== PA14_42140 Putative transglutaminase-like domain protein, Pseudomonas aeruginosa ==

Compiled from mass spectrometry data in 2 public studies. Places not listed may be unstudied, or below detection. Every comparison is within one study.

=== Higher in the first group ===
Pseudomonas aeruginosa PA14 liquid cultures | 6 h vs 1 h of growth | 2.5-fold (n=4)

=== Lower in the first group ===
Pseudomonas aeruginosa UCBPP-PA14 cells in MOPS minimal medium | transition to carbon starvation (immediately after switch) vs 48 h nitrogen starvation | 2.4-fold (n=4)
Pseudomonas aeruginosa UCBPP-PA14 cells in MOPS minimal medium | 24 h carbon starvation (after nitrogen starvation) vs 48 h nitrogen starvation | 3.2-fold (n=4)
Pseudomonas aeruginosa UCBPP-PA14 cells in MOPS minimal medium | nutrient-replete growth vs 48 h nitrogen starvation | 76-fold (n=4)